# Proteome changes after CRISPR knockout of CDS2 in human NCI-H2030 lung cancer cells

NCI-H2030 lung cancer cells express little CDS1, so they depend on its paralog CDS2 to make CDP-diacylglycerol for phosphatidylinositol synthesis. Cells carrying a CDS2-targeting guide RNA with Cas9 were compared with cells carrying a control guide. Loss of CDS2 in such cells disturbs lipid balance and leads to apoptosis.

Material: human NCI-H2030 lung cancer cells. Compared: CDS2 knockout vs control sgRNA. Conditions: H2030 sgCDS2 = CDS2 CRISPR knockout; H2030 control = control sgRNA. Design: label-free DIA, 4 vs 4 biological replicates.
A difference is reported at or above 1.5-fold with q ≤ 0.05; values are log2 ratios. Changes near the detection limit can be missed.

Of 6225 proteins tested, 96 were higher and 82 lower in “H2030 sgCDS2” than in “H2030 control”.

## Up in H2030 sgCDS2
Gene	Log2 ratio	Consistent replicates
CCN1	+2.1	4/4
HMGCS1	+2.0	4/4
PTGS2	+1.9	4/4
SQLE	+1.8	4/4
PRPF38B	+1.7	4/4
IFRD1	+1.6	4/4
GLDC	+1.6	3/3
MAFF	+1.6	4/4
LYZ	+1.5	2/2
NUDT16	+1.4	2/2
MVD	+1.4	4/4
MSMO1	+1.3	4/4
SCD	+1.3	4/4
DHCR24	+1.3	4/4
FASN	+1.3	4/4
UAP1	+1.3	4/4
ARL5B/ARL5A	+1.3	4/4
EPHA2	+1.3	4/4
LSS	+1.2	4/4
TFPI2	+1.2	4/4
WIPI1	+1.2	4/4
FDPS	+1.2	4/4
CCN2	+1.2	4/4
CYP51A1	+1.2	4/4
MAP1LC3B2/MAP1LC3B	+1.2	4/4
SEC11C	+1.1	4/4
SEMA3C	+1.1	4/4
IVNS1ABP	+1.1	4/4
HSD17B7	+1.1	4/4
IDI1	+1.1	4/4
MGLL	+1.1	4/4
ARL6IP1	+1.1	4/4
ACSS2	+1.1	4/4
GXYLT1	+1.1	4/4
ERG28	+1.1	4/4
TRMT2B	+1.0	4/4
PNPLA2	+1.0	4/4
NSDHL	+1.0	4/4
TMEM41B	+1.0	4/4
TIMP1	+1.0	4/4
METTL9	+1.0	4/4
KDSR	+1.0	4/4
LDLR	+1.0	4/4
ERRFI1	+0.9	4/4
PCYT2	+0.9	4/4
SRSF11	+0.9	4/4
TMUB2	+0.9	4/4
TMEM208	+0.9	4/4
DHCR7	+0.9	4/4
UPP1	+0.9	4/4
MVK	+0.9	4/4
NDRG1	+0.9	4/4
CLCN6	+0.9	4/4
FBXL8	+0.9	4/4
SIL1	+0.9	4/4
TAGLN	+0.8	4/4
ACLY	+0.8	4/4
SLC25A44	+0.8	4/4
ELOVL1	+0.8	4/4
GGPS1	+0.8	4/4
C18orf32	+0.8	4/4
SCARB1	+0.8	4/4
SCEL	+0.8	4/4
LUC7L3	+0.8	4/4
ULBP2	+0.8	4/4
SREBF1	+0.8	4/4
PPL	+0.8	4/4
SRR	+0.8	4/4
CDCP1	+0.8	4/4
LDHD	+0.7	4/4
HERPUD1	+0.7	4/4
NSD1	+0.7	4/4
NPC1	+0.7	4/4
SREK1	+0.7	4/4
FAM177A1	+0.7	4/4
SEMA3A	+0.7	4/4
ACAT2	+0.7	4/4
ZFYVE1	+0.7	4/4
PDXDC1	+0.7	4/4
NEU3	+0.7	4/4
GOLPH3	+0.7	4/4
SERGEF	+0.6	4/4
NEDD4L	+0.6	4/4
TNFRSF6B	+0.6	4/4
SLC20A1	+0.6	4/4
FERMT1	+0.6	4/4
PRXL2A	+0.6	4/4
LONP2	+0.6	4/4
GPX1	+0.6	4/4
ALG2	+0.6	4/4
HSPA5	+0.6	4/4
LAMB2	+0.6	4/4
MMAB	+0.6	4/4
ACBD5	+0.6	4/4
GOSR2	+0.6	4/4
PNPLA8	+0.6	4/4

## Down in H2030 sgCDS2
Gene name	Log2 ratio	Consistent replicates
CDS2	-4.6	4/4
EGFL7	-1.4	3/3
DCHS1	-1.2	3/3
UBXN8	-1.2	4/4
RNASET2	-1.2	4/4
OMA1	-1.1	2/2
ZFP64	-1.1	4/4
UBAC2	-1.1	4/4
CEBPD	-1.0	4/4
CARNMT1	-1.0	2/2
NEMP1	-1.0	4/4
CTSH	-1.0	4/4
SUN2	-1.0	4/4
STX17	-0.9	4/4
PCLAF	-0.9	4/4
ESYT1	-0.9	4/4
NT5C3A	-0.9	4/4
FAM210B	-0.9	4/4
BNIP3	-0.9	4/4
BCAM	-0.9	4/4
APOL2	-0.9	4/4
HFE	-0.9	4/4
RAC1	-0.9	4/4
CRTC1	-0.9	4/4
SMYD2	-0.8	3/3
ZCCHC3	-0.8	4/4
PLD3	-0.8	4/4
MRTFA	-0.8	4/4
ECE1	-0.8	4/4
SCG2	-0.8	4/4
CREM	-0.8	4/4
LMBRD1	-0.8	4/4
LYRM4	-0.8	4/4
CHAF1A	-0.8	4/4
ANGPTL4	-0.8	4/4
CENPF	-0.8	4/4
BCL3	-0.8	4/4
GABARAP	-0.8	4/4
MTCH1	-0.7	4/4
NME4	-0.7	4/4
KIF20B	-0.7	4/4
PHACTR2	-0.7	4/4
GLRX5	-0.7	4/4
CCDC102A	-0.7	4/4
SORT1	-0.7	4/4
TOR1B	-0.7	4/4
SLC38A10	-0.7	4/4
FDFT1	-0.7	4/4
C6orf47	-0.7	4/4
DYNC2I2	-0.7	4/4
CHAC2	-0.7	4/4
MRPL14	-0.7	4/4
PRCP	-0.7	4/4
PRNP	-0.7	4/4
THAP11	-0.7	4/4
RILPL2	-0.7	4/4
CISD3	-0.7	4/4
PLBD2	-0.7	4/4
ARHGAP8	-0.7	3/3
NR4A2	-0.7	4/4
PIEZO1	-0.7	4/4
SLC18B1	-0.7	4/4
DEGS1	-0.6	4/4
MRPL57	-0.6	4/4
ATAD2	-0.6	4/4
GINS4	-0.6	4/4
ATAD1	-0.6	4/4
CEP55	-0.6	4/4
DDHD2	-0.6	4/4
MAFG/MAFK/MAFF	-0.6	4/4
MRPL51	-0.6	4/4
APOBEC3B	-0.6	4/4
ZNF428	-0.6	4/4
MRPL27	-0.6	4/4
MRPL34	-0.6	4/4
EDEM3	-0.6	4/4
NRP1	-0.6	4/4
SRGN	-0.6	4/4
MRPL28	-0.6	4/4
EPHA5/EPHB4	-0.6	4/4

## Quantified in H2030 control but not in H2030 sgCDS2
Symbol	Replicates detected
RHBDD2	4/4
MAP2K6	4/4

Many enzymes of the mevalonate and sterol synthesis pathway rise together: HMGCS1, MVK, MVD, FDPS, SQLE, LSS, CYP51A1, MSMO1, HSD17B7 and DHCR24. The cholesterol-handling proteins SCARB1 and NPC1 and the lipogenic enzymes FASN and SCD also rise. The autophagy proteins LC3B and WIPI1 increase as well, which may reflect stress in cells that are dying from the knockout.